Oxidized phospholipids in human MDA-MB-231 breast cancer cells with stable Zeb1 knockdown versus control shRNA after 1 µM RSL3 for 2 h

MDA-MB-231 breast cancer cells stably carrying either a Zeb1-targeting shRNA or a control shRNA were treated for 2 h with 1 µM RSL3. RSL3 inhibits GPX4, the enzyme that detoxifies phospholipid hydroperoxides. Zeb1, an EMT transcription factor, is proposed to raise the share of polyunsaturated fatty acids in membrane phospholipids, which supplies the substrate for this peroxidation. Oxidized PE, PC and PI species with 20:4 or 22:4 chains were measured by targeted LC-MS/MS.

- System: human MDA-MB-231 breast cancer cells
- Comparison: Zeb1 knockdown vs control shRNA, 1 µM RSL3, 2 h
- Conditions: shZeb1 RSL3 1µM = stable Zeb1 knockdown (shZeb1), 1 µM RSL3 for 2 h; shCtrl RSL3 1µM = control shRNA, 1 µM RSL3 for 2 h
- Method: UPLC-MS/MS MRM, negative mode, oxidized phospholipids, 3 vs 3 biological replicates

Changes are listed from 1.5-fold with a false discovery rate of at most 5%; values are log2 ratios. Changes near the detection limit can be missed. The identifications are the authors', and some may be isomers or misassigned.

Of 35 compounds compared, none was higher and 35 lower in “shZeb1 RSL3 1µM” than in “shCtrl RSL3 1µM”.

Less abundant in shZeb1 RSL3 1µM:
PI 18:0/22:4;O3 (tentative): -6.3; PI 18:0/20:4;O3: -6.2; PE 18:1/20:4;O2: -6.0; PE 18:0/22:4;O2 (tentative): -5.3; PI 18:1/20:4;O3: -5.3; PI 18:0/22:4;O2 (tentative): -5.3; PC 18:0/20:4;O3: -5.1; PE 18:0/20:4;O3: -5.1; PE 18:1/20:4;O3: -4.7; PC 16:0/20:4;O3: -4.7; PI 18:0/20:4;O2: -4.7.
PE 16:0/22:4;O3 (tentative): -4.7; PE 18:0/22:4;O3 (tentative): -4.6; PE 16:0/20:4;O3: -4.6; PC 16:0/20:4;O2: -4.2; PI 18:0/20:4;O: -4.0; PC 18:1/20:4;O2: -4.0; PI 18:0/22:4;O: -3.7; PC 18:0/20:4;O: -3.6; PC 18:0/20:4;O2: -3.6; PE 16:0/20:4;O2: -3.6; PI 18:1/20:4;O: -2.8.
PE 18:0/20:4;O2: -2.8; PE 18:1/20:4;O: -2.6; PC 16:0/22:4;O: -2.5; PC 16:0/20:4;O: -2.4; PE 16:0/22:4;O: -2.3; PC 18:1/20:4;O: -2.2; PE 16:0/20:4;O: -2.2; PE 18:0/20:4;O: -2.2; PI 16:0/20:4;O3: -1.9; PI 18:1/20:4;O2: -1.5; PE 18:0/22:4;O: -1.3.
PC 18:0/22:4;O: -1.3; PI 16:0/20:4;O: -1.0.

Every tested oxidized species is lower in the knockdown cells. The steepest drops are mostly PI and PE species with two or three added oxygens. Knockdown and control are separately derived stable lines, and assignments of several species with a 22:4 chain are tentative.